SM 42:0

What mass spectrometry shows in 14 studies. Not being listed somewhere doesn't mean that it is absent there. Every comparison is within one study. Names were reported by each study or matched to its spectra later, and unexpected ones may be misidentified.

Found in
blood plasma (Homo sapiens)	2 studies
blood serum (Homo sapiens)	2 studies
Huh-7 Lok cells (Homo sapiens)	2 studies
sciatic nerve (Mus musculus)	2 studies
GSC 8-11 cells (Homo sapiens)	1 study
pancreatic cyst fluid (Homo sapiens)	1 study
prostate (Homo sapiens)	1 study
adipose stem cells (Homo sapiens)	1 study
dorsal root ganglion (Mus musculus)	1 study
blood plasma (Mus musculus)	1 study
kidney (Mus musculus)	1 study
lung airways (Mus musculus)	1 study
blood plasma (Rattus norvegicus)	1 study

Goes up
plasma of obese postmenopausal breast cancer survivors on the Ornish diet weight-loss program; 1 month vs baseline on the Ornish diet: 1.5-fold (n=10)